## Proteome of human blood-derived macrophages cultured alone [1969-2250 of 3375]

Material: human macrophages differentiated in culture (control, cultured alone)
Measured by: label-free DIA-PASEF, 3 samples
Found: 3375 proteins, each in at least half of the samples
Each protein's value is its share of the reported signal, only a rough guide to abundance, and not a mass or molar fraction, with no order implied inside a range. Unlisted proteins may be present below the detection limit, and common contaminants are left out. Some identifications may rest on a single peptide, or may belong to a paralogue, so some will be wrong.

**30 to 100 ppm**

| gene name | description |
| --- | --- |
| AAAS | Aladin |
| ABCB7 | Iron-sulfur clusters transporter ABCB7, mitochondrial |
| ABCB8 | Mitochondrial potassium channel ATP-binding subunit |
| ABHD11 | sn-1-specific diacylglycerol lipase ABHD11 |
| ABHD14B | Putative protein-lysine deacylase ABHD14B |
| ABRAXAS2 | BRISC complex subunit Abraxas 2 |
| ACOT7 | Cytosolic acyl coenzyme A thioester hydrolase |
| ACSF3 | Malonate--CoA ligase ACSF3, mitochondrial |
| AFG1L | AFG1-like ATPase |
| AGAP3 | Arf-GAP with GTPase, ANK repeat and PH domain-containing protein 3 |
| AGL | Glycogen debranching enzyme |
| AGPAT2 | 1-acyl-sn-glycerol-3-phosphate acyltransferase beta |
| AGTRAP | Type-1 angiotensin II receptor-associated protein |
| ANKRD13A | Ankyrin repeat domain-containing protein 13A |
| APH1A | Gamma-secretase subunit APH-1A |
| APOBEC3G | DNA dC->dU-editing enzyme APOBEC-3G |
| ARF6 | ADP-ribosylation factor 6 |
| ARFIP2 | Arfaptin-2 |
| ARIH1 | E3 ubiquitin-protein ligase ARIH1 |
| ASCC3 | Activating signal cointegrator 1 complex subunit 3 |
| ATG4B | Cysteine protease ATG4B |
| ATG5 | Autophagy protein 5 |
| ATP9B | Probable phospholipid-transporting ATPase IIB |
| B3GAT3 | Galactosylgalactosylxylosylprotein 3-beta-glucuronosyltransferase 3 |
| BMP2K | BMP-2-inducible protein kinase |
| BRI3BP | BRI3-binding protein |
| C2CD5 | C2 domain-containing protein 5 |
| CAMK2D | Calcium/calmodulin-dependent protein kinase type II subunit delta |
| CBL | E3 ubiquitin-protein ligase CBL |
| CCDC191 | Coiled-coil domain-containing protein 191 |
| CCT6B | T-complex protein 1 subunit zeta-2 |
| CDK2 | Cyclin-dependent kinase 2 |
| CEPT1 | Choline/ethanolaminephosphotransferase 1 |
| CES1 | Liver carboxylesterase 1 |
| CHMP4A | Charged multivesicular body protein 4a |
| CLN5 | Bis(monoacylglycero)phosphate synthase CLN5 |
| CMAS | N-acylneuraminate cytidylyltransferase |
| CNEP1R1 | Nuclear envelope phosphatase-regulatory subunit 1 |
| CNOT6L | CCR4-NOT transcription complex subunit 6-like |
| COG5 | Conserved oligomeric Golgi complex subunit 5 |
| COG7 | Conserved oligomeric Golgi complex subunit 7 |
| COG8 | Conserved oligomeric Golgi complex subunit 8 |
| CPSF1 | Cleavage and polyadenylation specificity factor subunit 1 |
| CPSF3 | Cleavage and polyadenylation specificity factor subunit 3 |
| CRAT | Carnitine O-acetyltransferase |
| CST3 | Cystatin-C |
| CTNNBL1 | Beta-catenin-like protein 1 |
| CYRIA | CYFIP-related Rac1 interactor A |
| CYTH4 | Cytohesin-4 |
| DAB2 | Disabled homolog 2 |
| DBR1 | Lariat debranching enzyme |
| DCAKD | Dephospho-CoA kinase domain-containing protein |
| DDB2 | DNA damage-binding protein 2 |
| DDI2 | Protein DDI1 homolog 2 |
| DDX19A/DDX19B | ATP-dependent RNA helicase DDX19A |
| DDX60 | Probable ATP-dependent RNA helicase DDX60 |
| DEF6 | Differentially expressed in FDCP 6 homolog |
| DEGS1 | Sphingolipid delta(4)-desaturase DES1 |
| DENND4B | DENN domain-containing protein 4B |
| DHODH | Dihydroorotate dehydrogenase (quinone), mitochondrial |
| DICER1 | Endoribonuclease Dicer |
| DLAT | Dihydrolipoyllysine-residue acetyltransferase component of pyruvate dehydrogenase complex, mitochondrial |
| DNAAF5 | Dynein axonemal assembly factor 5 |
| DNAJA2 | DnaJ homolog subfamily A member 2 |
| DNAJC7 | DnaJ homolog subfamily C member 7 |
| DOCK11 | Dedicator of cytokinesis protein 11 |
| DOK3 | Docking protein 3 |
| DOP1B | Protein DOP1B |
| DPP9 | Dipeptidyl peptidase 9 |
| DRG2 | Developmentally-regulated GTP-binding protein 2 |
| DSTN | Destrin |
| EARS2 | Nondiscriminating glutamyl-tRNA synthetase EARS2, mitochondrial |
| ECI1 | Enoyl-CoA delta isomerase 1, mitochondrial |
| EHHADH | Peroxisomal bifunctional enzyme |
| EIF3H | Eukaryotic translation initiation factor 3 subunit H |
| EIF5 | Eukaryotic translation initiation factor 5 |
| EIPR1 | EARP and GARP complex-interacting protein 1 |
| ELAC2 | Zinc phosphodiesterase ELAC protein 2 |
| ELOVL5 | Very long chain fatty acid elongase 5 |
| ELP3 | Elongator complex protein 3 |
| ENO2 | Gamma-enolase |
| EPN1 | Epsin-1 |
| EVI2B | Protein EVI2B |
| EXOC4 | Exocyst complex component 4 |
| EXOC5 | Exocyst complex component 5 |
| EXOC6 | Exocyst complex component 6 |
| FAHD2A | Oxaloacetate tautomerase FAHD2A, mitochondrial |
| FAM114A2 | Protein FAM114A2 |
| FAM162A | Protein FAM162A |
| FARSA | Phenylalanine--tRNA ligase alpha subunit |
| FBXL18 | F-box/LRR-repeat protein 18 |
| FBXO7 | F-box only protein 7 |
| FCGRT | IgG receptor FcRn large subunit p51 |
| FEN1 | Flap endonuclease 1 |
| FES | Tyrosine-protein kinase Fes/Fps |
| FKBP2 | Peptidyl-prolyl cis-trans isomerase FKBP2 |
| FKBP8 | Peptidyl-prolyl cis-trans isomerase FKBP8 |
| FN1 | Fibronectin |
| FNDC3A | Fibronectin type-III domain-containing protein 3A |
| FTSJ3 | pre-rRNA 2'-O-ribose RNA methyltransferase FTSJ3 |
| GABPA | GA-binding protein alpha chain |
| GALT | Galactose-1-phosphate uridylyltransferase |
| GGA2 | ADP-ribosylation factor-binding protein GGA2 |
| GLMP | Glycosylated lysosomal membrane protein |
| GLO1 | Lactoylglutathione lyase |
| GMPPB | Mannose-1-phosphate guanylyltransferase catalytic subunit beta |
| GRAMD4 | GRAM domain-containing protein 4 |
| GYS1 | Glycogen [starch] synthase, muscle |
| HAAO | 3-hydroxyanthranilate 3,4-dioxygenase |
| HAT1 | Histone acetyltransferase type B catalytic subunit |
| HEATR1 | HEAT repeat-containing protein 1 |
| HEBP1 | Heme-binding protein 1 |
| HECTD1 | E3 ubiquitin-protein ligase HECTD1 |
| HIBADH | 3-hydroxyisobutyrate dehydrogenase, mitochondrial |
| HMGCL | Hydroxymethylglutaryl-CoA lyase, mitochondrial |
| HMOX2 | Heme oxygenase 2 |
| HNRNPF | Heterogeneous nuclear ribonucleoprotein F |
| HNRNPH3 | Heterogeneous nuclear ribonucleoprotein H3 |
| HTATSF1 | 17S U2 SnRNP complex component HTATSF1 |
| IGBP1 | Immunoglobulin-binding protein 1 |
| IL17RA | Interleukin-17 receptor A |
| INPPL1 | Phosphatidylinositol 3,4,5-trisphosphate 5-phosphatase 2 |
| ISOC2 | Isochorismatase domain-containing protein 2 |
| KMO | Kynurenine 3-monooxygenase |
| LGMN | Legumain |
| LPCAT3 | Lysophospholipid acyltransferase 5 |
| LRPAP1 | Alpha-2-macroglobulin receptor-associated protein |
| LRRC25 | Leucine-rich repeat-containing protein 25 |
| MAP2K1 | Dual specificity mitogen-activated protein kinase kinase 1 |
| MAPK13 | Mitogen-activated protein kinase 13 |
| MAPKAPK3 | MAP kinase-activated protein kinase 3 |
| MAPRE3 | Microtubule-associated protein RP/EB family member 3 |
| MAVS | Mitochondrial antiviral-signaling protein |
| MBNL2/MBNL1 | Muscleblind-like protein 2 |
| MIA3 | Transport and Golgi organization protein 1 homolog |
| MLYCD | Malonyl-CoA decarboxylase, mitochondrial |
| MMAB | Corrinoid adenosyltransferase MMAB |
| MMS19 | MMS19 nucleotide excision repair protein homolog |
| MPST | 3-mercaptopyruvate sulfurtransferase |
| MRI1 | Methylthioribose-1-phosphate isomerase |
| MRPL4 | Large ribosomal subunit protein uL4m |
| MRPL45 | Large ribosomal subunit protein mL45 |
| MRPS22 | Small ribosomal subunit protein mS22 |
| MRPS7 | Small ribosomal subunit protein uS7m |
| MSH2 | DNA mismatch repair protein Msh2 |
| MSLN | Mesothelin |
| MTHFD2 | Bifunctional methylenetetrahydrofolate dehydrogenase/cyclohydrolase, mitochondrial |
| MTHFR | Methylenetetrahydrofolate reductase (NADPH) |
| MTX2 | Metaxin-2 |
| MYH14 | Myosin-14 |
| NADSYN1 | Glutamine-dependent NAD(+) synthetase |
| NBAS | NBAS subunit of NRZ tethering complex |
| NCAPD2 | Condensin complex subunit 1 |
| NCOA5 | Nuclear receptor coactivator 5 |
| NDRG1 | Protein NDRG1 |
| NDRG3 | Protein NDRG3 |
| NDUFA10 | NADH dehydrogenase [ubiquinone] 1 alpha subcomplex subunit 10, mitochondrial |
| NDUFB5 | NADH dehydrogenase [ubiquinone] 1 beta subcomplex subunit 5, mitochondrial |
| NDUFB7 | NADH dehydrogenase [ubiquinone] 1 beta subcomplex subunit 7 |
| NECAP2 | Adaptin ear-binding coat-associated protein 2 |
| NFKB1 | Nuclear factor NF-kappa-B p105 subunit |
| NFS1 | Cysteine desulfurase |
| NME3 | Nucleoside diphosphate kinase 3 |
| NPLOC4 | Nuclear protein localization protein 4 homolog |
| NSFL1C | NSFL1 cofactor p47 |
| NSUN4 | 5-cytosine rRNA methyltransferase NSUN4 |
| NUDCD1 | NudC domain-containing protein 1 |
| NUP107 | Nuclear pore complex protein Nup107 |
| NUP155 | Nuclear pore complex protein Nup155 |
| NUP205 | Nuclear pore complex protein Nup205 |
| NUP88 | Nuclear pore complex protein Nup88 |
| OAS1 | 2'-5'-oligoadenylate synthase 1 |
| OLA1 | Obg-like ATPase 1 |
| OPLAH | 5-oxoprolinase |
| OSBPL1A | Oxysterol-binding protein-related protein 1 |
| OTUD4 | OTU domain-containing protein 4 |
| OXCT1 | Succinyl-CoA:3-ketoacid coenzyme A transferase 1, mitochondrial |
| P4HA1 | Prolyl 4-hydroxylase subunit alpha-1 |
| PABPC4 | Polyadenylate-binding protein 4 |
| PAFAH1B1 | Platelet-activating factor acetylhydrolase IB subunit beta |
| PAFAH1B2 | Platelet-activating factor acetylhydrolase IB subunit alpha2 |
| PAFAH2 | Platelet-activating factor acetylhydrolase 2, cytoplasmic |
| PARP10 | Protein mono-ADP-ribosyltransferase PARP10 |
| PCBD1 | Pterin-4-alpha-carbinolamine dehydratase |
| PDK3 | [Pyruvate dehydrogenase (acetyl-transferring)] kinase isozyme 3, mitochondrial |
| PIGS | GPI-anchor transamidase component PIGS |
| PIK3CG | Phosphatidylinositol 4,5-bisphosphate 3-kinase catalytic subunit gamma isoform |
| PIK3R1 | Phosphatidylinositol 3-kinase regulatory subunit alpha |
| PMM2 | Phosphomannomutase 2 |
| POGLUT1 | Protein O-glucosyltransferase 1 |
| POLD1 | DNA polymerase delta catalytic subunit |
| PPIE | Peptidyl-prolyl cis-trans isomerase E |
| PPP1R21 | Protein phosphatase 1 regulatory subunit 21 |
| PPP2R5D | Serine/threonine-protein phosphatase 2A 56 kDa regulatory subunit delta isoform |
| PROCR | Endothelial protein C receptor |
| PRPF31 | U4/U6 small nuclear ribonucleoprotein Prp31 |
| PRPF4 | U4/U6 small nuclear ribonucleoprotein Prp4 |
| PSMA2 | Proteasome subunit alpha type-2 |
| PSTPIP1 | Proline-serine-threonine phosphatase-interacting protein 1 |
| PTBP1 | Polypyrimidine tract-binding protein 1 |
| PTPN11 | Tyrosine-protein phosphatase non-receptor type 11 |
| PTPN9 | Tyrosine-protein phosphatase non-receptor type 9 |
| RAB20 | Ras-related protein Rab-20 |
| RAB22A | Ras-related protein Rab-22A |
| RAP1GDS1 | Rap1 GTPase-GDP dissociation stimulator 1 |
| RBMX/RBMXL1 | RNA-binding motif protein, X chromosome |
| RIGI | Antiviral innate immune response receptor RIG-I |
| RPL11 | Large ribosomal subunit protein uL5 |
| RPL21 | Large ribosomal subunit protein eL21 |
| RPL36A/RPL36AL | Large ribosomal subunit protein eL42 |
| RPL9 | Large ribosomal subunit protein uL6 |
| RPRD1B | Regulation of nuclear pre-mRNA domain-containing protein 1B |
| RPS21 | Small ribosomal subunit protein eS21 |
| RSU1 | Ras suppressor protein 1 |
| RUVBL1 | RuvB-like 1 |
| S100A9 | Protein S100-A9 |
| SAE1 | SUMO-activating enzyme subunit 1 |
| SARNP | SAP domain-containing ribonucleoprotein |
| SCFD1 | Sec1 family domain-containing protein 1 |
| SCO1 | Protein SCO1 homolog, mitochondrial |
| SEL1L | Protein sel-1 homolog 1 |
| SELENOO | Protein adenylyltransferase SelO, mitochondrial |
| SERPINH1 | Serpin H1 |
| SGPP1 | Sphingosine-1-phosphate phosphatase 1 |
| SH3GLB1 | Endophilin-B1 |
| SLC2A3/SLC2A14 | Solute carrier family 2, facilitated glucose transporter member 3 |
| SLC38A7 | Sodium-coupled neutral amino acid transporter 7 |
| SMIM20 | Small integral membrane protein 20 |
| SNAPIN | SNARE-associated protein Snapin |
| SNX8 | Sorting nexin-8 |
| SON | Protein SON |
| SPATA13 | Spermatogenesis-associated protein 13 |
| SRP72 | Signal recognition particle subunit SRP72 |
| SSB | Lupus La protein |
| SSH3 | Protein phosphatase Slingshot homolog 3 |
| STAT5A | Signal transducer and activator of transcription 5A |
| STAT6 | Signal transducer and activator of transcription 6 |
| STAU1 | Double-stranded RNA-binding protein Staufen homolog 1 |
| STING1 | Stimulator of interferon genes protein |
| STK24 | Serine/threonine-protein kinase 24 |
| STK4 | Serine/threonine-protein kinase 4 |
| STRIP1 | Striatin-interacting protein 1 |
| SWAP70 | Switch-associated protein 70 |
| SYNJ2BP | Synaptojanin-2-binding protein |
| TARDBP | TAR DNA-binding protein 43 |
| TBC1D1 | TBC1 domain family member 1 |
| TBL3 | Transducin beta-like protein 3 |
| TBRG4 | FAST kinase domain-containing protein 4 |
| TEP1 | Telomerase protein component 1 |
| THOP1 | Thimet oligopeptidase |
| TIMM23 | Mitochondrial import inner membrane translocase subunit Tim23 |
| TMED2 | Transmembrane emp24 domain-containing protein 2 |
| TMEM147 | BOS complex subunit TMEM147 |
| TMT1A | Thiol S-methyltransferase TMT1A |
| TOMM22 | Mitochondrial import receptor subunit TOM22 homolog |
| TOR1AIP2 | Torsin-1A-interacting protein 2 |
| TPR | Nucleoprotein TPR |
| TPT1 | Translationally-controlled tumor protein |
| TRAPPC12 | Trafficking protein particle complex subunit 12 |
| TRIM22 | E3 ubiquitin-protein ligase TRIM22 |
| TRIM65 | E3 ubiquitin-protein ligase TRIM65 |
| TRMT10C | tRNA methyltransferase 10 homolog C |
| TRMT2A | tRNA (uracil-5-)-methyltransferase homolog A |
| TRNT1 | CCA tRNA nucleotidyltransferase 1, mitochondrial |
| TUBA3C/TUBA3D/TUBA3E | Tubulin alpha-3C chain |
| TXNRD2 | Thioredoxin reductase 2, mitochondrial |
| UBE4A | Ubiquitin conjugation factor E4 A |
| UBTF | Nucleolar transcription factor 1 |
| UCKL1 | Uridine-cytidine kinase-like 1 |
| UGDH | UDP-glucose 6-dehydrogenase |
| UNC13D | Protein unc-13 homolog D |
| UNC93B1 | Protein unc-93 homolog B1 |
| USP39 | Ubiquitin carboxyl-terminal hydrolase 39 |
| VKORC1L1 | Vitamin K epoxide reductase complex subunit 1-like protein 1 |
| VPS26B | Vacuolar protein sorting-associated protein 26B |
| VPS51 | Vacuolar protein sorting-associated protein 51 homolog |
| WDR18 | WD repeat-containing protein 18 |
| WDR43 | WD repeat-containing protein 43 |
| WDR81 | WD repeat-containing protein 81 |
| YARS2 | Tyrosine--tRNA ligase, mitochondrial |
| ZC3H15 | Zinc finger CCCH domain-containing protein 15 |
| ZZEF1 | Zinc finger ZZ-type and EF-hand domain-containing protein 1 |